PROM2 (Prominin-2) in Homo sapiens

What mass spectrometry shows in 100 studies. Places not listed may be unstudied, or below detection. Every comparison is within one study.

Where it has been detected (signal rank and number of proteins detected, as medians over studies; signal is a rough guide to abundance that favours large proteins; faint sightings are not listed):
* RT-112 cells; rank 420 of 2600 (1 study)
* NCI-H292 cells; rank 660 of 2000 (1 study)
* urine; rank 730 of 1700 (8 studies, middle half 570 to 860)
* amnion; rank 820 of 2100 (1 study)
* organotypic epidermis; rank 1600 of 6700 (1 study)
* epidermis; rank 1000 of 2400 (2 studies, 380 to 1700)
* kidney tubulointerstitium; rank 1900 of 6800 (1 study)
* mammary xenograft tumor (Homo sapiens with Mus musculus); rank 2400 of 8100 (1 study)
* esophagus; rank 2100 of 5800 (3 studies, 2000 to 3400)
* N/TERT-1 keratinocytes; rank 2300 of 6900 (1 study)
* craniopharyngioma; rank 2000 of 5300 (1 study)
* skin organoid epidermis; rank 2400 of 7100 (1 study)
* patient-derived tumoroids; rank 2400 of 6600 (1 study)
* uterine fluid; rank 1500 of 2400 (1 study)
* keratinocytes; rank 2100 of 4600 (2 studies, 1200 to 3000)
* skin; rank 2300 of 5200 (3 studies, 1500 to 2500)
* kidney cortex; rank 2500 of 6200 (1 study)
* kidney tubules; rank 2300 of 5000 (1 study)
* colon organoids; rank 2800 of 6800 (1 study)
* MDA-MB-468 cells; rank 3300 of 8200 (2 studies, 3100 to 3400)
* A431 cells; rank 3200 of 7900 (3 studies, 2800 to 5300)
* prostate cancer organoids; rank 3200 of 7100 (1 study)
* MCF10A cells; rank 3200 of 7400 (3 studies, 1800 to 4800)
* T47D cells; rank 2800 of 5600 (1 study)
* SCaBER cells; rank 2800 of 5400 (1 study)
* SK-BR-3 cells; rank 2900 of 5700 (2 studies, 2100 to 3700)
* HaCaT cells; rank 3700 of 9000 (2 studies, 3200 to 4200)
* BT-20 cells; rank 3000 of 6000 (2 studies, 2600 to 3500)
* HCC1937 cells; rank 2500 of 4100 (1 study)
* jejunal enteroids; rank 3400 of 6700 (1 study)
* breast tumor; rank 3000 of 5400 (2 studies, 1800 to 4300)
* enteroids; rank 3800 of 6300 (1 study)
* pancreas; rank 3800 of 6200 (1 study)
* GP2d cells; rank 3800 of 6200 (1 study)
* EGI-1 cells; rank 3800 of 5800 (1 study)
* BT-474 cells; rank 4400 of 7700 (2 studies, 3500 to 5200)
* head and neck squamous cell carcinoma tumor; rank 4800 of 9200 (1 study)
* kidney; rank 4000 of 6400 (1 study)
* MCF7 cells; rank 4600 of 8100 (6 studies, 3400 to 5900)
* HT-29 cells; rank 5100 of 9400 (2 studies, 4700 to 5500)
* Huh7 cells; rank 5600 of 11000 (1 study)
* LNCaP AI cells; rank 4500 of 6700 (1 study)
* LS180 cells; rank 5900 of 11000 (1 study)
* ovarian tumor; rank 5500 of 8900 (1 study)
* LNCaP cells; rank 5900 of 8800 (1 study)
* SK-MEL-28 cells; rank 6800 of 11000 (1 study)
* 1321N1 cells; rank 6800 of 11000 (1 study)

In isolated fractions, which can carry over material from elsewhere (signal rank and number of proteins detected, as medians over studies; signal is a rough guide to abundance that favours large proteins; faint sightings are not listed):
* HaCaT cells, cell surface; rank 74 of 1100 (1 study)
* BxPC-3 cells, extracellular vesicles; rank 74 of 650 (1 study)
* BxPC-3 cells, extracellular vesicles (Homo sapiens with Rattus norvegicus); rank 92 of 960 (1 study)
* urine, extracellular vesicles; rank 110 of 1300 (8 studies, middle half 79 to 260)
* MCF10A cells, extracellular vesicles; rank 130 of 1300 (2 studies, 96 to 160)
* N/TERT keratinocytes, cell surface; rank 230 of 2800 (1 study)
* amniotic fluid, extracellular vesicles; rank 500 of 3400 (3 studies, 290 to 960)
* NCI-H358 tumoroids, extracellular matrix extract; rank 500 of 2500 (1 study)
* MCF-7 cells, extracellular vesicles; rank 490 of 2000 (1 study)
* nasal epithelial cells, mucus; rank 720 of 4000 (1 study)
* DOK cells, migrasomes; rank 620 of 2300 (1 study)
* bronchial epithelial cells, mucus; rank 890 of 4000 (1 study)
* NCI-H358 cells in decellularized lung scaffold, extracellular matrix extract (Homo sapiens with Rattus norvegicus); rank 890 of 3000 (1 study)

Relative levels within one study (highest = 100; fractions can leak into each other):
* breast cancer cell lines 100, upper aerodigestive tract cancer cell lines 94, esophagus cancer cell lines 49, prostate cancer cell lines 40, down to skin cancer cell lines 18
* HCC70 cells 100, HCC1937 cells 29, SK-BR-3 cells 27, HCC1954 cells 26, down to BT-549 cells 12
* HCC1937 cells 100, MDA-MB-468 cells 94, HCC2157 cells 92, MDA-MB-453 cells 86, down to BT-549 cells 37
* MDA-MB-453 cells extracellular vesicles 100, ZR-75 cells extracellular vesicles 74, MCF7 cells extracellular vesicles 32, MDA-MB-231 cells extracellular vesicles 14
* NCI-H1437 cells culture medium 100, NCI-H1975 cells culture medium 57

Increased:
* human A431 epidermoid carcinoma cells; gefitinib (48 h) vs untreated, both with control siRNA: 1.3x (n=3)
* extracellular vesicles isolated from human amniotic fluid; term vs second trimester gestation: 5.7x (n=6)
* human induced pluripotent stem cells differentiated into keratinocytes in culture; day 17 of differentiation vs day 0: quantified only in Day 17 (n=5)
* human jejunal enteroids derived from adult stem cells; basal-out suspension culture vs Matrigel culture, both in differentiation medium for 6 days: 1.9x (n=4)
* human MCF7 breast cancer cells; STARD7 shRNA knockdown vs control shRNA: 1.8x (n=3)
* human SW1222 colorectal cancer cells; hypoxia vs normoxia, both at pH 7.4: 2.3x (n=3)

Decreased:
* human 22Rv1 prostate cancer cells vs human RWPE-1 benign prostate epithelial cells; 22Rv1 prostate cancer cells vs benign RWPE-1 cells, both in MEM: 1.7x (n=3)
* pan-cytokeratin-positive keratinocytes laser-microdissected from FFPE skin biopsies of people; toxic epidermal necrolysis vs healthy skin: 2x (n=5)
* esophageal biopsies from humans; Barrett's esophagus vs normal esophagus: 1.8x (n=5)
* human induced pluripotent stem cells 201B7 vs human dermal fibroblasts HDF1388 in culture; iPSC 201B7 vs parental dermal fibroblasts: quantified only in Fibroblasts (n=3)
* laser-microdissected inner epidermis (excluding stratum corneum) of human skin biopsies; lesional vs non-lesional skin of psoriasis patients: 1.6x (n=8)
* laser-microdissected inner epidermis (excluding stratum corneum) of human skin biopsies; lesional psoriasis skin vs healthy control skin: 1.6x (n=8)
* human jejunal enteroids derived from adult stem cells; apical-out suspension culture vs Matrigel culture, both in differentiation medium for 6 days: 5.6x (n=4)
* human LNCaP prostate cancer cells vs human RWPE-1 benign prostate epithelial cells; LNCaP prostate cancer cells vs benign RWPE-1 cells, both in MEM: 1.8x (n=3)
* human LNCaP cells; compound T (48 h) vs DMSO: 1.7x (n=3)
* early-stage non-small cell lung cancer tumours; large cell neuroendocrine carcinoma vs adenocarcinoma: 1.5x (n=10)
* human MCF7 breast cancer cells; long-term estrogen-deprived (LTED) vs parental, both serum-starved and unstimulated: quantified only in parental 0 min (n=3)
* human PaTu-8902 pancreatic cancer cells; 5 uM brequinar (7 days) vs DMSO: 2.4x (n=3)
* human PC3 prostate cancer cells vs human RWPE-1 benign prostate epithelial cells; PC3 prostate cancer cells vs benign RWPE-1 cells, both in MEM: quantified only in RWPE-1 MEM (n=3)
* urine of adult people; CKD stage 3 vs healthy controls: 4.5x (n=6)
* urine of adult people; CKD stage 5 vs healthy controls: 3.2x (n=6)
* urine of people in living kidney transplantation; recipients 4 weeks after transplantation vs donors before transplantation: 2.8x (n=23)

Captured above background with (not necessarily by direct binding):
* streptavidin pull-downs of newly synthesized extracellular matrix proteins from human NCI-H358 lung carcinoma cell tumoroids; Ac4GalNAz-labelled pull-down vs vehicle (DMSO) pull-down: 3.5x (n=4)

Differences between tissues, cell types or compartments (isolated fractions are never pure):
* Homo sapiens extracellular vesicles; MDA-MB-453 exosomes vs MCF7 exosomes: 3.2x higher (n=4)

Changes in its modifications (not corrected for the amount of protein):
* S815 phosphorylation (Q8N271): human OVCAR5 ovarian cancer cells; cisplatin for 24 h vs untreated, V5-CT45 cells: 1.6x higher (n=4)
* S818 phosphorylation (Q8N271): human DLD-1 cells; 10% serum (10 min) vs untreated: 14x lower (n=4)
* S818 phosphorylation (Q8N271): human HCT116 cells; Salmonella infection (30 min) vs uninfected: 1.5x higher (n=3)